== TGGT1_215775 (rhoptry protein ROP8) in Toxoplasma gondii [A0A125YM30] ==

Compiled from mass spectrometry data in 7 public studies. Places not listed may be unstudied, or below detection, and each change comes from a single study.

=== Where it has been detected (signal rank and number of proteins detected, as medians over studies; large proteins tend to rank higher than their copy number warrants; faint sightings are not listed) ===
tachyzoites: no. 790 of 4400 (3 studies, 700 to 1700)
cultured cells: no. 840 of 2600 (1 study)

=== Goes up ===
Toxoplasma gondii infection vs uninfected, in cultured human cells: quantified only in infected (n=6)
RNA-binding-deficient TgPRO mutant vs wild-type TgPRO, both at ambient 21% oxygen, in Toxoplasma gondii tachyzoites (RH dKU80 background) complemented with TgPRO, grown in human fibroblasts and isolated: 1.6x (n=3)

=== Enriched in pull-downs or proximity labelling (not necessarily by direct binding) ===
SDHB-HA pull-down vs QCR2-HA pull-down, in anti-HA immunoprecipitations from Toxoplasma gondii tachyzoites: quantified only in SDHB-HA IP (n=4)